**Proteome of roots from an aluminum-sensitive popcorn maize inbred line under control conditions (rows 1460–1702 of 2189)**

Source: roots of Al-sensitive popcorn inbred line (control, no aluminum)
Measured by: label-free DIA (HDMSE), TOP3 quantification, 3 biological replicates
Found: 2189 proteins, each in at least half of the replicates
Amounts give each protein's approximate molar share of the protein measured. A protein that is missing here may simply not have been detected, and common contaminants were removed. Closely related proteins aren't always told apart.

| gene | accession | name | abundance (ppm) | found in |
| --- | --- | --- | --- | --- |
| ZEAMMB73_Zm00001d050666 | C4J9M7 | 2-Cys peroxiredoxin BAS1 chloroplastic | 150 | 3/3 |
| LOC100285259 | B5AMJ8 | Alpha-1,4 glucan phosphorylase | 150 | 3/3 |
| LOC542224 | C0P867 | Calcium dependent protein kinase5 | 150 | 3/3 |
| LOC100192837 | B4FCU3 | Jacalin-type lectin domain-containing protein | 150 | 3/3 |
| LOC100384763 | K7VC25 | Carbohydrate-binding-like fold | 150 | 3/3 |
| LOC100275036 | A0A1D6IP64 | AMP deaminase | 150 | 3/3 |
| LOC103629360 | A0A1D6LJ32 | HXXXD-type acyl-transferase family protein | 150 | 3/3 |
| LOC100276369 | A0A1D6I5Q7 | Aspartate aminotransferase | 150 | 3/3 |
| ZEAMMB73_Zm00001d034128 | A0A1D6L5P7 | Peroxidase | 150 | 3/3 |
| ZEAMMB73_Zm00001d030223 | A0A1D6KB09 | ATP binding protein | 150 | 3/3 |
| ZEAMMB73_Zm00001d002169 | A0A1D6DXG8 | Eukaryotic translation initiation factor 3 subunit C | 150 | 3/3 |
| ZEAMMB73_Zm00001d048255 | A0A1D6PIR6 | Eukaryotic translation initiation factor 3 subunit K | 150 | 3/3 |
| ZEAMMB73_Zm00001d029708 | Q9FQA9 | Glutathione S-transferase GST 30 | 150 | 3/3 |
| LOC100284266 | B6TRV8 | ARM repeat superfamily protein | 150 | 3/3 |
| TUBA3 | P22275 | Tubulin alpha-3 chain | 150 | 3/3 |
| ZEAMMB73_Zm00001d026685 | A0A1D6JIN2 | GMP synthase [glutamine-hydrolyzing] | 150 | 3/3 |
| A0A1D6L2B0 | A0A1D6L2B0 | Dihydroxyacetone kinase | 150 | 3/3 |
| LOC100272363 | B4FN73 | Putative 2-oxoglutarate-dependent dioxygenase AOP1 | 150 | 3/3 |
| LOC100381646 | A0A1D6H4R4 | Prolyl oligopeptidase family protein | 150 | 3/3 |
| LOC100278440 | B4FKW0 | Thioredoxin superfamily protein | 150 | 3/3 |
| ZEAMMB73_Zm00001d054106 | A0A1D6QVG7 | Protein disulfide isomerase3 | 150 | 3/3 |
| LOC100284785 | B6TXF8 | Serine carboxypeptidase 1 | 150 | 3/3 |
| ZEAMMB73_Zm00001d043059 | A0A1D6N881 | Protein FATTY ACID EXPORT 3 chloroplastic | 150 | 3/3 |
| ZEAMMB73_Zm00001d047054 | K7VGL4 | Pyruvate kinase | 150 | 3/3 |
| ZEAMMB73_Zm00001d041035 | A0A1D6MTS4 | Ubiquitin carboxyl-terminal hydrolase 13 | 150 | 3/3 |
| ZEAMMB73_Zm00001d031323 | A0A1D6KI84 | COP9 signalosome complex subunit 6a | 140 | 3/3 |
| LOC100193253 | A0A1D6I6V3 | ATP phosphoribosyltransferase 2 chloroplastic | 140 | 3/3 |
| LOC100282835 | B4FMR9 | Protein SRG1 | 140 | 3/3 |
| LOC100191987 | B4FAW7 | Histidinol-phosphate aminotransferase 2 chloroplastic | 140 | 3/3 |
| ZEAMMB73_Zm00001d008725 | A0A1D6FEW3 | Putative DEAD-box ATP-dependent RNA helicase family protein | 140 | 3/3 |
| ACO35 | Q6JN53 | 1-aminocyclopropane-1-carboxylate oxidase 1 | 140 | 3/3 |
| ZEAMMB73_Zm00001d031657 | A0A1D6KKC7 | Purple acid phosphatase | 140 | 3/3 |
| ZEAMMB73_Zm00001d019881 | A0A1D6I0N4 | Auxin transport protein BIG | 140 | 3/3 |
| ZEAMMB73_Zm00001d008345 | A0A1D6FC43 | Importin subunit alpha | 140 | 3/3 |
| ZEAMMB73_Zm00001d012027 | A0A1D6G5W9 | Dynamin-related protein 3A | 140 | 3/3 |
| ZEAMMB73_Zm00001d034097 | A0A1D6L5H5 | Cytochrome P450 family 81 subfamily D polypeptide 8 | 140 | 3/3 |
| ZEAMMB73_Zm00001d029454 | A0A1D6K5C2 | Sterol-4-alpha-carboxylate 3-dehydrogenase, decarboxylating | 140 | 3/3 |
| ZEAMMB73_Zm00001d004009 | A0A1D6ECX7 | 60S ribosomal protein L37a-2 | 140 | 3/3 |
| ZEAMMB73_Zm00001d016783 | A0A1D6HA95 | Stress-induced protein kinase1 | 140 | 3/3 |
| LOC100281211 | A0A1D6FB02 | DNA-binding protein | 140 | 3/3 |
| IRL | P52580 | Isoflavone reductase homolog IRL | 140 | 3/3 |
| ZEAMMB73_Zm00001d022560 | A0A1D6IP27 | LON protease2 | 140 | 3/3 |
| LOC100194128 | B4FHJ2 | Xylose isomerase | 140 | 3/3 |
| LOC100283153 | C0P8K0 | Enoyl-CoA hydratase 1, peroxisomal | 140 | 3/3 |
| LOC103647611 | A0A1D6ETQ1 | Cytochrome P450 71A26 | 140 | 3/3 |
| ZEAMMB73_Zm00001d004960 | A0A1D6EIB9 | 2-isopropylmalate synthase 1 chloroplastic | 140 | 3/3 |
| LOC100274493 | A0A1D6FTB8 | Folate gamma-glutamyl hydrolase | 140 | 3/3 |
| ZEAMMB73_Zm00001d001788 | A0A1D6DST5 | K(+) efflux antiporter 2 chloroplastic | 140 | 3/3 |
| LOC100279567 | B6T4R2 | Flavoprotein wrbA | 140 | 3/3 |
| LOC100283064 | A0A1D6E3W6 | Acetylglutamate kinase | 140 | 3/3 |
| ZEAMMB73_Zm00001d002275 | A0A1D6DZ69 | ABC transporter C family member 2 | 140 | 3/3 |
| LOC100191940 | A0A1D6HUY4 | AAA-ATPase ASD mitochondrial | 140 | 3/3 |
| ZEAMMB73_Zm00001d028471 | A0A1D6JWH4 | Phosphoenolpyruvate carboxykinase1 | 140 | 3/3 |
| LOC100194136 | B4FHK5 | NPL4 family protein | 140 | 3/3 |
| LOC100280203 | A0A1D6QRH7 | Citrate synthase | 140 | 3/3 |
| LOC100280467 | B6SGM5 | Putative voltage-gated potassium channel subunit beta | 140 | 3/3 |
| LOC100283123 | C0P7D1 | Plant intracellular Ras-group-related LRR protein 3 | 140 | 3/3 |
| LOC100304417 | C0HFK2 | FAS1 domain-containing protein | 140 | 3/3 |
| ZEAMMB73_Zm00001d051112 | A0A1D6Q540 | RAN GTPase-activating protein 2 | 140 | 3/3 |
| LOC100274307 | B4G058 | 4-coumarate--CoA ligase-like 5 | 140 | 3/3 |
| LOC110566978 | B4FAV5 | Germin-like protein | 140 | 3/3 |
| expB7 | Q94KS7 | Beta-expansin 7 | 140 | 3/3 |
| LOC100382376 | C0HIB0 | UDP-glycosyltransferase 83A1 | 140 | 3/3 |
| LOC100273610 | B4FWK0 | Eukaryotic translation initiation factor 3 subunit D | 140 | 2/3 |
| ZEAMMB73_Zm00001d033210 | A0A1D6KWY6 | Chaperone protein dnaJ 3 | 140 | 3/3 |
| LOC100193522 | B6TZ71 | Glycerol kinase | 140 | 3/3 |
| ZEAMMB73_Zm00001d009243 | A0A1D6FIC0 | ABC transporter C family member 4 | 140 | 3/3 |
| LOC100283390 | B4FSW8 | Grx_S17-glutaredoxin subgroup II | 140 | 3/3 |
| ZEAMMB73_Zm00001d023769 | A0A1D6IVG7 | Delta(12)-fatty-acid desaturase | 140 | 3/3 |
| LOC100280665 | B6SKB7 | Methylcrotonoyl-CoA carboxylase subunit alpha | 140 | 3/3 |
| ZEAMMB73_Zm00001d006565 | A0A1D6EXT6 | Male sterile32 | 140 | 3/3 |
| ZEAMMB73_Zm00001d049922 | A0A1D6PYQ9 | Carboxypeptidase | 140 | 3/3 |
| LOC103635393 | A0A1D6K434 | Peroxidase | 140 | 3/3 |
| LOC100281089 | B6SS27 | AMP-binding protein | 140 | 3/3 |
| ZEAMMB73_Zm00001d036858 | A0A1D6LS59 | 23-bisphosphoglycerate-independent phosphoglycerate mutase 1 | 140 | 3/3 |
| ZEAMMB73_Zm00001d028651 | B4FUR2 | Cysteine-rich repeat secretory protein 55 | 140 | 3/3 |
| ZEAMMB73_Zm00001d017818 | A0A1D6HI27 | Protease Do-like 7 | 140 | 3/3 |
| LOC100282692 | B6TAE7 | Tropinone reductase | 140 | 3/3 |
| LOC100502273 | C4J9U1 | Ras-related protein18A1 | 140 | 3/3 |
| ZEAMMB73_Zm00001d004573 | A0A1D6EGC9 | ATP-dependent DNA helicase | 140 | 3/3 |
| ZEAMMB73_Zm00001d048065 | K7VKH1 | Tubulin alpha chain | 140 | 3/3 |
| ZEAMMB73_Zm00001d009749 | A0A1D6FLL0 | Eukaryotic translation initiation factor 2 (eIF-2) family protein | 140 | 3/3 |
| LOC100501537 | C4J411 | Imidazole glycerol phosphate synthase hisHF | 140 | 3/3 |
| ZEAMMB73_Zm00001d002373 | A0A1D6E026 | 26S proteasome non-ATPase regulatory subunit 1 homolog | 140 | 3/3 |
| LOC100384866 | A0A1D6LQQ9 | Isoleucine--tRNA ligase cytoplasmic | 140 | 3/3 |
| LOC100282222 | B4FPT7 | Polyubiquitin 2 | 140 | 3/3 |
| LOC541811 | Q9M639 | Coatomer subunit epsilon | 140 | 3/3 |
| ZEAMMB73_Zm00001d028227 | A0A1D6JTC3 | Putative glucan 13-alpha-glucosidase | 140 | 3/3 |
| LOC103632349 | A0A096PQY2 | Long chain acyl-CoA synthetase 5 | 130 | 3/3 |
| LOC103627487 | B6SM43 | Cytochrome b5 | 130 | 3/3 |
| ZEAMMB73_Zm00001d005998 | A0A1D6ES04 | Caffeoyl-CoA O-methyltransferase 1 | 130 | 3/3 |
| LOC100192580 | B4FBV8 | Eukaryotic translation initiation factor 3 subunit G | 130 | 3/3 |
| LOC100283476 | B6TIQ4 | AP-2 complex subunit mu | 130 | 3/3 |
| ZEAMMB73_Zm00001d011886 | A0A1D6G4P8 | Putative O-Glycosyl hydrolase superfamily protein | 130 | 3/3 |
| LOC100282376 | B6T6S5 | Glucose-6-phosphate 1-epimerase | 130 | 3/3 |
| LOC100283562 | B6TJH7 | Pyridoxal kinase | 130 | 3/3 |
| ZEAMMB73_Zm00001d031805 | A0A1D6KLB5 | Gibberellin receptor GID1L2 | 130 | 3/3 |
| ZEAMMB73_Zm00001d032526 | A0A1D6KRC2 | DEAD-box ATP-dependent RNA helicase 8 | 130 | 3/3 |
| LOC100194055 | B4FHA1 | Aldo_ket_red domain-containing protein | 130 | 3/3 |
| ZEAMMB73_Zm00001d047695 | A0A1D6PCG3 | Putative pyridoxal phosphate (PLP)-dependent transferase family protein | 130 | 3/3 |
| LOC103164609 | B4G256 | Dirigent protein | 130 | 3/3 |
| ZEAMMB73_Zm00001d011213 | A0A1D6FXZ4 | Protein ROOT HAIR DEFECTIVE 3 | 130 | 3/3 |
| ZEAMMB73_Zm00001d009753 | A0A1D6FLP3 | ATP-dependent zinc metalloprotease FTSH 4 mitochondrial | 130 | 3/3 |
| ZEAMMB73_Zm00001d004785 | A0A1D6EHI0 | Protein TPLATE | 130 | 3/3 |
| LOC100277024 | B4FYW7 | Nudix hydrolase 14 chloroplastic | 130 | 3/3 |
| LOC100381974 | A0A1D6M0D0 | EMC1_C domain-containing protein | 130 | 3/3 |
| LOC103646447 | A0A1D6EAQ6 | Subtilisin-like protease SBT1.9 | 130 | 3/3 |
| ZEAMMB73_Zm00001d003298 | A0A1D6E8G3 | Actin-7 | 130 | 3/3 |
| LOC100382262 | C0P5W4 | Electron transfer flavoprotein subunit beta mitochondrial | 130 | 3/3 |
| ZEAMMB73_Zm00001d046676 | A0A1D6P4E8 | Tryptophan synthase beta type 2 | 130 | 3/3 |
| LOC100285670 | B6U7Y1 | Activator of 90 kDa heat shock protein ATPase | 130 | 3/3 |
| ZEAMMB73_Zm00001d019221 | A0A1D6HW85 | Nitrile-specifier protein 1 | 130 | 3/3 |
| ZEAMMB73_Zm00001d046560 | A0A1D6P3E7 | ATPase 8 plasma membrane-type | 130 | 3/3 |
| LOC103652726 | Q8VYA8 | Benzoxazinone synthesis5 | 130 | 3/3 |
| ZEAMMB73_Zm00001d046105 | A0A1D6P0W5 | Putative RAN GTPase activating family protein | 130 | 3/3 |
| ZEAMMB73_Zm00001d050265 | A0A1D6Q0Q2 | Hypersensitive-induced response protein 2 | 130 | 3/3 |
| ZEAMMB73_Zm00001d042416 | A0A1D6N3M6 | DEAD box RNA helicase1 | 130 | 3/3 |
| LOC100279212 | A0A1D6LIU0 | Histidine--tRNA ligase cytoplasmic | 130 | 3/3 |
| LOC103641586 | A0A1D6KIE7 | 60S ribosomal protein L12-3 | 130 | 3/3 |
| ZEAMMB73_Zm00001d033591 | A0A1D6L092 | Heat shock 70 kDa protein 6 chloroplastic | 130 | 3/3 |
| ZEAMMB73_Zm00001d038163 | A0A1D6M411 | Pyruvate, phosphate dikinase | 130 | 3/3 |
| LOC109943986 | A0A1D6E7A7 | DUF642 domain-containing protein | 130 | 3/3 |
| ZEAMMB73_Zm00001d004591 | A0A1D6EGG2 | 60 kDa jasmonate-induced protein | 130 | 3/3 |
| ZEAMMB73_Zm00001d027326 | A0A1D6JKV2 | Actin-related protein 4 | 130 | 3/3 |
| LOC541989 | B4FRC4 | Serine--tRNA ligase cytoplasmic | 130 | 3/3 |
| LOC100383931 | A0A1D6N309 | Dynamin-related protein 3A | 130 | 3/3 |
| LOC103645766 | A0A1D6DTL5 | Putative acyl-activating enzyme 5 peroxisomal | 130 | 3/3 |
| ZEAMMB73_Zm00001d043726 | A0A1D6NEJ4 | AP-1 complex subunit mu-2 | 130 | 3/3 |
| A0A1X7YHF6 | A0A1X7YHF6 | Uncharacterized protein | 130 | 3/3 |
| LOC100283497 | B4FLN7 | PUR ALPHA-1 | 130 | 3/3 |
| ZEAMMB73_Zm00001d023362 | A0A1D6ISZ9 | Arginine decarboxylase | 130 | 3/3 |
| ZEAMMB73_Zm00001d051586 | K7TZS8 | Carbamoyl-phosphate synthase small chain | 130 | 3/3 |
| LOC100284984 | B6TZE6 | Pectinesterase 31 | 130 | 3/3 |
| ZEAMMB73_Zm00001d048628 | A0A1D6PN47 | ARM repeat superfamily protein | 130 | 3/3 |
| ZCN5 | A9LLX9 | Protein TERMINAL FLOWER 1 | 130 | 3/3 |
| LOC100280512 | A0A1D6LIV5 | Phenylalanine--tRNA ligase beta subunit cytoplasmic | 130 | 3/3 |
| ZEAMMB73_Zm00001d032956 | A0A1D6KV27 | Acylamino-acid-releasing enzyme | 130 | 3/3 |
| LOC100191375 | A0A1D6N4Z9 | Membrane-associated protein VIPP1 chloroplastic | 130 | 3/3 |
| LOC103649688 | A0A1D6MK41 | Alba DNA/RNA-binding protein | 130 | 3/3 |
| ZEAMMB73_Zm00001d025591 | A0A1D6J813 | 60S ribosomal protein L6 | 130 | 3/3 |
| LOC100281038 | B4FY98 | Arogenate dehydrogenase 1 chloroplastic | 120 | 3/3 |
| ZEAMMB73_Zm00001d047472 | A0A1D6PA97 | Nucleolar protein NOP56-like protein | 120 | 3/3 |
| ZEAMMB73_Zm00001d053308 | A0A1D6QNT6 | Uncharacterized protein | 120 | 3/3 |
| LOC100272830 | B4FA55 | Lung seven transmembrane receptor family protein | 120 | 3/3 |
| ZEAMMB73_Zm00001d015120 | A0A1D6GZE9 | RuvB-like helicase | 120 | 3/3 |
| A0A1X7YF20 | A0A1X7YF20 | Aldehyde dehydrogenase | 120 | 3/3 |
| LOC103630424 | A0A1D6M5J2 | DUF1682 family protein | 120 | 3/3 |
| ZEAMMB73_Zm00001d052457 | A0A1D6QHD5 | Calcium-transporting ATPase | 120 | 3/3 |
| LOC100192890 | B4FD03 | Aldolase superfamily protein | 120 | 3/3 |
| ZEAMMB73_Zm00001d033368 | A0A1D6KYB4 | Transducin/WD40 repeat-like superfamily protein | 120 | 3/3 |
| LOC100191802 | B4FA76 | Dolichyl-diphosphooligosaccharide--protein glycosyltransferase 48 kDa subunit | 120 | 3/3 |
| ZEAMMB73_Zm00001d028332 | A0A1D6JV44 | Coatomer subunit gamma | 120 | 3/3 |
| ZEAMMB73_Zm00001d051607 | A0A1D6Q8D2 | Heat shock 70 kDa protein 17 | 120 | 3/3 |
| LOC100383460 | C0PG55 | Aladin | 120 | 3/3 |
| ZEAMMB73_Zm00001d030677 | A0A1D6KDX1 | Diaminopimelate epimerase chloroplastic | 120 | 3/3 |
| LOC103625973 | A0A1D6GK64 | Heat shock 70 kDa protein 6 chloroplastic | 120 | 3/3 |
| LOC100281891 | K7UQJ0 | Glycosyltransferase | 120 | 3/3 |
| LOC100284566 | A0A096QLU9 | Heterogeneous nuclear ribonucleoprotein A3-like protein 2 | 120 | 3/3 |
| LOC103629384 | A0A1D6LJS9 | Chaperonin 60 subunit beta 2 chloroplastic | 120 | 3/3 |
| ZEAMMB73_Zm00001d021138 | A0A1D6I8I2 | FAD-dependent oxidoreductase family protein | 120 | 3/3 |
| ZEAMMB73_Zm00001d051881 | A0A1D6QAM4 | Protein BTR1 | 120 | 3/3 |
| ZEAMMB73_Zm00001d047566 | A0A1D6PBK6 | Mitochondrial import receptor subunit TOM40-1 | 120 | 3/3 |
| LOC100284250 | A0A1D6EBE5 | NDR1/HIN1-like 1 | 120 | 3/3 |
| LOC103643936 | A0A1D6L2Q2 | Adenylyl cyclase-associated protein | 120 | 3/3 |
| ZEAMMB73_Zm00001d034032 | A0A1D6L4P1 | Protein STRICTOSIDINE SYNTHASE-LIKE 3 | 120 | 3/3 |
| A0A1D6ERH9 | A0A1D6ERH9 | Protein transport protein SEC23 | 120 | 3/3 |
| ZEAMMB73_Zm00001d028801 | A0A1D6JZQ2 | 26S proteasome regulatory subunit 4 homolog A | 120 | 3/3 |
| ZEAMMB73_Zm00001d041119 | A0A1D6MUF2 | Heat shock 70 kDa protein 6 chloroplastic | 120 | 3/3 |
| LOC103637796 | A0A1D6NRA8 | Dynamin-2A | 120 | 3/3 |
| LOC100281886 | B4FS65 | Cysteine proteinases superfamily protein | 120 | 3/3 |
| ZEAMMB73_Zm00001d013607 | A0A1D6GKX9 | Threonine--tRNA ligase mitochondrial 1 | 120 | 3/3 |
| LOC100381841 | K7VXI7 | Haloacid dehalogenase-like hydrolase (HAD) superfamily protein | 120 | 3/3 |
| ZEAMMB73_Zm00001d032117 | A0A1D6KNN7 | Cell division control protein 48 homolog D | 120 | 3/3 |
| LOC103629697 | A0A1D6LQK5 | Ubiquitin3 | 120 | 3/3 |
| ZEAMMB73_Zm00001d022383 | A0A1D6ILX2 | L-ascorbate peroxidase 2 cytosolic | 120 | 3/3 |
| BMY1 | P55005 | Beta-amylase | 120 | 3/3 |
| ZEAMMB73_Zm00001d008437 | A0A1D6FCY6 | Protein MEI2-like 1 | 120 | 3/3 |
| PIP1-3 | Q9AQU5 | Aquaporin PIP1-3/PIP1-4 | 120 | 3/3 |
| ZEAMMB73_Zm00001d034427 | A0A1D6L7K2 | Systemin receptor SR160 | 120 | 3/3 |
| LOC100174972 | B5AK47 | Dhurrinase-like B-glucosidase | 120 | 3/3 |
| LOC100280772 | B4FFR3 | Outer envelope pore protein 16-3 chloroplastic/mitochondrial | 120 | 3/3 |
| ZEAMMB73_Zm00001d054107 | A0A1D6QVH4 | FAM10 family protein | 120 | 3/3 |
| LOC113687172 | A0A1D6EC22 | Glycine--tRNA ligase mitochondrial 1 | 120 | 3/3 |
| ZEAMMB73_Zm00001d038177 | A0A1D6M484 | Putative carboxylesterase 17 | 120 | 3/3 |
| A0A1X7YFG5 | A0A1X7YFG5 | Uncharacterized protein | 120 | 3/3 |
| LOC100273769 | A0A1D6P7V2 | 5-hydroxyisourate hydrolase | 120 | 3/3 |
| LOC100279403 | A0A1D6M5S2 | Aldo-keto reductase family 4 member C9 | 120 | 2/3 |
| ZEAMMB73_Zm00001d048511 | A0A1D6PLA4 | AP-2 complex subunit alpha-2 | 120 | 3/3 |
| LOC100273061 | A0A1D6FHV4 | Peroxidase | 120 | 3/3 |
| ZEAMMB73_Zm00001d053982 | A0A1D6QU17 | Glycosyl hydrolase family protein | 120 | 3/3 |
| LOC100284589 | A0A1D6E501 | 3-isopropylmalate dehydrogenase | 120 | 3/3 |
| LOC100286359 | B6UIE1 | Bifunctional dTDP-4-dehydrorhamnose 35-epimerase/dTDP-4-dehydrorhamnose reductase | 120 | 3/3 |
| LOC103626168 | A0A1D6GPL1 | Serine/threonine protein phosphatase 2A regulatory subunit B''alpha | 110 | 3/3 |
| ZEAMMB73_Zm00001d044095 | B4G262 | Carbonic anhydrase | 110 | 3/3 |
| ZEAMMB73_Zm00001d004784 | A0A1D6EHH9 | Protein TPLATE | 110 | 3/3 |
| LOC100383991 | A0A1D6LVH7 | Protein EXORDIUM | 110 | 3/3 |
| ZEAMMB73_Zm00001d034422 | A0A1D6L7J3 | 40S ribosomal protein S18 | 110 | 3/3 |
| ZEAMMB73_Zm00001d027512 | A0A1D6JMR6 | 60S ribosomal protein L5-1 | 110 | 3/3 |
| ZEAMMB73_Zm00001d024869 | A0A1D6J2H2 | 3-isopropylmalate dehydratase large subunit | 110 | 3/3 |
| LOC100281076 | B4FSX7 | (+)-neomenthol dehydrogenase | 110 | 3/3 |
| ZEAMMB73_Zm00001d014614 | A0A1D6GUH3 | Xyloglucan endotransglucosylase/hydrolase | 110 | 3/3 |
| ZEAMMB73_Zm00001d005019 | A0A1D6EIS5 | Acyl-CoA synthetase long-chain family member 3 | 110 | 3/3 |
| LOC103648345 | A0A1D6DVJ0 | Putative phosphoribosylformylglycinamidine synthase chloroplastic/mitochondrial | 110 | 3/3 |
| LOC100192522 | B4FBN8 | Chitinase 1 | 110 | 3/3 |
| ZEAMMB73_Zm00001d048292 | A0A1D6PJ23 | Omega-amidase chloroplastic | 110 | 3/3 |
| LOC100280499 | C0P8I4 | 2-isopropylmalate synthase 1 chloroplastic | 110 | 3/3 |
| ZEAMMB73_Zm00001d006437 | A0A1D6EW99 | Monothiol glutaredoxin-S17 | 110 | 3/3 |
| ZEAMMB73_Zm00001d009211 | A0A1D6FI64 | GTP-binding protein SAR1A | 110 | 3/3 |
| LOC100383283 | A0A1D6LDZ3 | Non-lysosomal glucosylceramidase | 110 | 3/3 |
| ZEAMMB73_Zm00001d039629 | A0A1D6MJU7 | Pyridoxal phosphate (PLP)-dependent transferase superfamily protein | 110 | 3/3 |
| LOC100276561 | B6TE60 | Putative proteasome inhibitor | 110 | 3/3 |
| ZEAMMB73_Zm00001d012420 | A0A1D6G8N6 | Heat shock 70 kDa protein | 110 | 3/3 |
| LOC100282951 | B6TD62 | Membrane steroid-binding protein 1 | 110 | 3/3 |
| ZEAMMB73_Zm00001d047757 | A0A1D6PD16 | Ascorbate peroxidase-like protein | 110 | 3/3 |
| ZEAMMB73_Zm00001d045675 | A0A1D6NY88 | Asparagine synthetase [glutamine-hydrolyzing] | 110 | 3/3 |
| LOC100279222 | A0A1D6QPB3 | Spermine synthase | 110 | 3/3 |
| ZEAMMB73_Zm00001d015213 | A0A1D6H070 | Leucine-rich repeat/extensin 2 | 110 | 3/3 |
| ZEAMMB73_Zm00001d051650 | K7U3S1 | Sucrose cleavage protein-like protein | 110 | 3/3 |
| LOC100283896 | A0A1D6DU44 | Putative cysteine protease RD21B | 110 | 3/3 |
| ZEAMMB73_Zm00001d043941 | A0A1D6NGC6 | Persulfide dioxygenase ETHE1 homolog mitochondrial | 110 | 3/3 |
| LOC100274105 | K7VWF2 | Outer membrane OMP85 family protein | 110 | 3/3 |
| ZEAMMB73_Zm00001d041620 | A0A1D6MXD5 | CTP synthase | 110 | 3/3 |
| ZEAMMB73_Zm00001d024894 | A0A1D6J2L1 | Putative thioredoxin superfamily protein | 110 | 3/3 |
| ZEAMMB73_Zm00001d019123 | A0A1D6HVP0 | Survival protein SurE-like phosphatase/nucleotidase | 110 | 3/3 |
| ZEAMMB73_Zm00001d001846 | A0A1D6DTH3 | Dolichyl-diphosphooligosaccharide--protein glycosyltransferase subunit STT3B | 110 | 3/3 |
| LOC100383885 | C0PJR9 | Putative alcohol dehydrogenase superfamily protein | 110 | 3/3 |
| ZEAMMB73_Zm00001d029324 | A0A1D6K486 | Cystathionine gamma-synthase 1 chloroplastic | 110 | 3/3 |
| ZEAMMB73_Zm00001d044222 | A0A1D6NJS8 | Tetratricopeptide repeat (TPR)-containing protein | 110 | 3/3 |
| LOC100279815 | B8A045 | Phospholipase D | 110 | 3/3 |
| ZEAMMB73_Zm00001d013426 | A0A1D6GJ66 | Dynamin-related protein 1C | 110 | 3/3 |
| ZEAMMB73_Zm00001d041871 | A0A1D6MYW5 | CPK21 | 110 | 3/3 |
| LOC100284885 | C4IZ94 | Ornithine carbamoyltransferase chloroplastic | 110 | 3/3 |
| ZEAMMB73_Zm00001d026680 | A0A1D6JIM7 | Soluble inorganic pyrophosphatase 1 | 110 | 3/3 |
| LOC100192878 | B6SJ08 | 60S ribosomal protein L18 | 110 | 3/3 |
| ZEAMMB73_Zm00001d001780 | A0A1D6DSP9 | CASP-like protein 1 | 110 | 3/3 |
| LOC100272302 | B4FCR7 | Soluble inorganic pyrophosphatase 1 | 110 | 3/3 |
| ZEAMMB73_Zm00001d027703 | A0A1D6JNW2 | L-ornithine N5-acetyltransferase NATA1 | 110 | 2/3 |
| ZEAMMB73_Zm00001d034421 | A0A1R3MNR4 | Actin-7 | 110 | 3/3 |
| ZEAMMB73_Zm00001d021647 | A0A1D6IDF8 | ABC transporter G family member 34 | 110 | 3/3 |
| ZEAMMB73_Zm00001d018696 | A0A1D6HRM7 | SKU5 similar 17 | 110 | 3/3 |
| STM1 | Q9M585 | Stomatin-like protein | 110 | 3/3 |
| ZEAMMB73_Zm00001d039305 | A0A1D6MF51 | RNA polymerase I-associated factor PAF67 | 110 | 2/3 |
| CPK2 | P49101 | Calcium-dependent protein kinase 2 | 110 | 3/3 |